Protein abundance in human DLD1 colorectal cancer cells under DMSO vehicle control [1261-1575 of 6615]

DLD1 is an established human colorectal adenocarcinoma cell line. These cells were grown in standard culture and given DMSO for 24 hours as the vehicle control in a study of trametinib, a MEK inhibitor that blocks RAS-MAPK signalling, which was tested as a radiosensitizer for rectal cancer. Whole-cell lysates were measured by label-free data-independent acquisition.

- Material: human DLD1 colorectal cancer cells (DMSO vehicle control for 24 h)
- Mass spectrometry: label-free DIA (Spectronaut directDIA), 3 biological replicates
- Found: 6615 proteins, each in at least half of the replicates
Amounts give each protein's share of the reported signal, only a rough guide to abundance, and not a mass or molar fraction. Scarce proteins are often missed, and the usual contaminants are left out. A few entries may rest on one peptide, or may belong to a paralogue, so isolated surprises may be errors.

1261. UTP15: 0.014%
1262. ACOX1: 0.014%
1263. ATP5ME: 0.013%
1264. ECH1: 0.013%
1265. PLOD3: 0.013%
1266. PTRH2: 0.013%
1267. RFC2: 0.013%
1268. SNRPB/SNRPN: 0.013%
1269. TWF2: 0.013%
1270. IL18: 0.013%
1271. ARPC5L: 0.013%
1272. PUS7: 0.013%
1273. WDR36: 0.013%
1274. ACAT1: 0.013%
1275. GGCT: 0.013%
1276. PTBP3: 0.013%
1277. OPA1: 0.013%
1278. TM9SF2: 0.013%
1279. H2AX: 0.013%
1280. VAPB: 0.013%
1281. TMED7: 0.013%
1282. HAPLN1: 0.013%
1283. ALDH6A1: 0.013%
1284. ATP6V1H: 0.013%
1285. DCXR: 0.013%
1286. MAD2L1: 0.013%
1287. MAPK3: 0.013%
1288. HSPA4L: 0.013%
1289. BMS1: 0.013%
1290. CELF1: 0.013%
1291. SGPL1: 0.013%
1292. ESRP2: 0.013%
1293. KIF11: 0.013%
1294. PSMD8: 0.013%
1295. UNC45A: 0.013%
1296. DYNLRB1: 0.013%
1297. NUP88: 0.013%
1298. CPNE1: 0.013%
1299. PKP2: 0.013%
1300. AQR: 0.013%
1301. IGF2BP2: 0.013%
1302. DCAF13: 0.013%
1303. SUPT16H: 0.013%
1304. LUC7L2: 0.013%
1305. MMUT: 0.013%
1306. AK3: 0.013%
1307. SNX2: 0.013%
1308. MVP: 0.013%
1309. CKAP5: 0.013%
1310. MAT2B: 0.013%
1311. CAB39: 0.013%
1312. MTREX: 0.013%
1313. PIN1: 0.013%
1314. DDX19A: 0.013%
1315. HK2: 0.013%
1316. SMC1A: 0.013%
1317. FUT8: 0.013%
1318. AHCYL1: 0.013%
1319. ELOB: 0.013%
1320. ATAD3A: 0.013%
1321. PNN: 0.013%
1322. SKP1: 0.013%
1323. DYNC1LI2: 0.013%
1324. OTUB1: 0.013%
1325. CYP51A1: 0.013%
1326. SEC24C: 0.013%
1327. PPA2: 0.013%
1328. RAB3GAP2: 0.013%
1329. OGT: 0.013%
1330. SART3: 0.013%
1331. ZNF638: 0.013%
1332. SIGMAR1: 0.012%
1333. NDUFS3: 0.012%
1334. ATP1B3: 0.012%
1335. PSMF1: 0.012%
1336. HMOX2: 0.012%
1337. YAP1: 0.012%
1338. EHD1: 0.012%
1339. DNM1L: 0.012%
1340. NSF: 0.012%
1341. ATP6V1C1: 0.012%
1342. SDHA: 0.012%
1343. DNAJC9: 0.012%
1344. MOGS: 0.012%
1345. SNTB1: 0.012%
1346. ATP1B1: 0.012%
1347. TUBB2A: 0.012%
1348. TMED5: 0.012%
1349. HNRNPUL1: 0.012%
1350. XPNPEP1: 0.012%
1351. PMM2: 0.012%
1352. TECR: 0.012%
1353. DHX29: 0.012%
1354. ARHGAP8: 0.012%
1355. CD46: 0.012%
1356. PPIL4: 0.012%
1357. ERLIN2: 0.012%
1358. SF3B6: 0.012%
1359. FAM98B: 0.012%
1360. HNRNPLL: 0.012%
1361. KIF2A: 0.012%
1362. MTHFD1L: 0.012%
1363. S100A16: 0.012%
1364. ISOC1: 0.012%
1365. TMED2: 0.012%
1366. BDH1: 0.012%
1367. RALY: 0.012%
1368. TFAM: 0.012%
1369. HDGFL2: 0.012%
1370. ELAC2: 0.012%
1371. DIAPH1: 0.012%
1372. PDS5A: 0.012%
1373. ACOT7: 0.012%
1374. MYO5A: 0.012%
1375. PGM3: 0.012%
1376. CHMP4B: 0.012%
1377. SF3A1: 0.012%
1378. AP3B1: 0.012%
1379. ENOPH1: 0.012%
1380. ACTR1B: 0.012%
1381. RAB35: 0.012%
1382. SEC62: 0.012%
1383. SLC27A2: 0.012%
1384. BCAT2: 0.012%
1385. CSTF3: 0.012%
1386. SPINT2: 0.012%
1387. MCTS1: 0.012%
1388. SATB2: 0.012%
1389. ARF5: 0.012%
1390. DNAJA1: 0.012%
1391. ATP6V1E1: 0.012%
1392. ITGA6: 0.012%
1393. LMO7: 0.012%
1394. OXSR1: 0.012%
1395. ABRACL: 0.012%
1396. EEFSEC: 0.012%
1397. DLAT: 0.012%
1398. AURKAIP1: 0.012%
1399. IPO8: 0.012%
1400. ARHGEF1: 0.012%
1401. GRWD1: 0.012%
1402. MUL1: 0.012%
1403. ACADM: 0.012%
1404. IDH3B: 0.012%
1405. HLA-A: 0.012%
1406. GTF3C1: 0.012%
1407. GMPPB: 0.012%
1408. PTPN1: 0.012%
1409. HTRA2: 0.012%
1410. NFKB1: 0.012%
1411. ADD1: 0.012%
1412. ARL8B: 0.012%
1413. HSPBP1: 0.012%
1414. PLP2: 0.012%
1415. MT2A: 0.012%
1416. PRDX4: 0.012%
1417. BYSL: 0.011%
1418. INTS1: 0.011%
1419. CARS1: 0.011%
1420. CAMK2D: 0.011%
1421. TES: 0.011%
1422. MPRIP: 0.011%
1423. ILKAP: 0.011%
1424. LRRC40: 0.011%
1425. PAK1: 0.011%
1426. BAZ1A: 0.011%
1427. CCAR1: 0.011%
1428. SERPINB6: 0.011%
1429. MRPL1: 0.011%
1430. IST1: 0.011%
1431. PPP4R3A: 0.011%
1432. TBL1XR1: 0.011%
1433. NUDCD1: 0.011%
1434. ROCK2: 0.011%
1435. CAT: 0.011%
1436. DDRGK1: 0.011%
1437. ZNF207: 0.011%
1438. RNF40: 0.011%
1439. MIPEP: 0.011%
1440. PPP6R3: 0.011%
1441. SHTN1: 0.011%
1442. MYDGF: 0.011%
1443. ABCD3: 0.011%
1444. SAP30: 0.011%
1445. GALE: 0.011%
1446. SMARCA5: 0.011%
1447. PIGS: 0.011%
1448. ACSL3: 0.011%
1449. HCCS: 0.011%
1450. RHOG: 0.011%
1451. MTA2: 0.011%
1452. GFUS: 0.011%
1453. ATXN2L: 0.011%
1454. PFAS: 0.011%
1455. UBE4B: 0.011%
1456. RFC3: 0.011%
1457. NUCKS1: 0.011%
1458. MYBBP1A: 0.011%
1459. ELOC: 0.011%
1460. RMDN3: 0.011%
1461. SMU1: 0.011%
1462. PON2: 0.011%
1463. ARFIP1: 0.011%
1464. HDAC2: 0.011%
1465. WASHC5: 0.011%
1466. RAB8A: 0.011%
1467. TK1: 0.011%
1468. DDX10: 0.011%
1469. MGST3: 0.011%
1470. DNAJC8: 0.011%
1471. GEMIN5: 0.011%
1472. PPM1G: 0.011%
1473. INTS13: 0.011%
1474. DDX54: 0.011%
1475. PCYT2: 0.011%
1476. HSP90AB3P: 0.011%
1477. INF2: 0.011%
1478. SLC35A4: 0.011%
1479. NIF3L1: 0.011%
1480. RGPD8: 0.011%
1481. LBR: 0.011%
1482. SFXN3: 0.011%
1483. CLPB: 0.011%
1484. NHERF1: 0.011%
1485. SEC23A: 0.011%
1486. RTF1: 0.011%
1487. CHAC2: 0.011%
1488. UBA6: 0.011%
1489. UBE2E3/UBE2E2: 0.011%
1490. STIL: 0.011%
1491. WDR82: 0.011%
1492. PLXNB2: 0.011%
1493. ASCC3: 0.011%
1494. DNM2: 0.011%
1495. ANXA9: 0.011%
1496. XPO4: 0.011%
1497. COG4: 0.011%
1498. NIT2: 0.011%
1499. ALDH3A1: 0.011%
1500. CUL3: 0.011%
1501. SLC25A10: 0.011%
1502. REEP5: 0.011%
1503. ANK3: 0.011%
1504. UTP20: 0.011%
1505. TFIP11: 0.011%
1506. MTHFS: 0.011%
1507. PGM2: 0.011%
1508. EPB41: 0.011%
1509. PPCS: 0.011%
1510. KIFBP: 0.011%
1511. TRA2B: 0.011%
1512. POLR2H: 0.011%
1513. NUP54: 0.011%
1514. NAGK: 0.011%
1515. DDX24: 0.011%
1516. DCTD: 0.011%
1517. NIPSNAP1: 0.011%
1518. CNBP: 0.011%
1519. TYMS: 0.011%
1520. HBS1L: 0.011%
1521. TIMM44: 0.011%
1522. CTPS2: 0.011%
1523. LSR: 0.01%
1524. GLG1: 0.01%
1525. RPRD1B: 0.01%
1526. ABHD10: 0.01%
1527. QSOX2: 0.01%
1528. PLIN3: 0.01%
1529. MAPK13: 0.01%
1530. STARD10: 0.01%
1531. EPB41L1: 0.01%
1532. EEA1: 0.01%
1533. CC2D1A: 0.01%
1534. LGALS3BP: 0.01%
1535. RBM28: 0.01%
1536. SNRPF: 0.01%
1537. GPKOW: 0.01%
1538. TBC1D4: 0.01%
1539. NAA16: 0.01%
1540. GOLGA2: 0.01%
1541. NOC2L: 0.01%
1542. PLCB3: 0.01%
1543. GALK1: 0.01%
1544. COASY: 0.01%
1545. TOP2A: 0.01%
1546. GFM1: 0.01%
1547. MPDU1: 0.01%
1548. TCERG1: 0.01%
1549. NAT10: 0.01%
1550. GAA: 0.01%
1551. CRBN: 0.01%
1552. BCCIP: 0.01%
1553. DNAJA2: 0.01%
1554. ZFR: 0.01%
1555. MAP7: 0.01%
1556. ADAR: 0.01%
1557. SLC25A12: 0.01%
1558. ESF1: 0.01%
1559. UBTF: 0.01%
1560. PPP1R12A: 0.01%
1561. PRTFDC1: 0.01%
1562. PSMB8: 0.01%
1563. ATP6V1G1: 0.01%
1564. MMS19: 0.01%
1565. ABCB5: 0.01%
1566. CD276: 0.01%
1567. MRPL22: 0.01%
1568. SRRM1: 0.01%
1569. MBOAT7: 0.01%
1570. EDC4: 0.01%
1571. ABHD11: 0.01%
1572. OGFOD1: 0.01%
1573. GGH: 0.01%
1574. EVPL: 0.01%
1575. LSM12: 0.01%